== OJ1634_B10.107 Os07g0599000 protein in Oryza sativa ==

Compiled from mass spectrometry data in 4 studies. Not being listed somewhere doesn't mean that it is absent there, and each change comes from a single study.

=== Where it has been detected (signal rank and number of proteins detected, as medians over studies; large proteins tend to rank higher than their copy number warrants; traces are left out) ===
seedling — rank 1500 of 4200 (1 study)
seed — rank 3500 of 6000 (1 study)
leaf — rank 4900 of 7800 (3 studies, 2300 to 5400)

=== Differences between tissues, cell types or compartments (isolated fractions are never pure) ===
seed vs leaf, in Oryza sativa: 2-fold lower (n=3)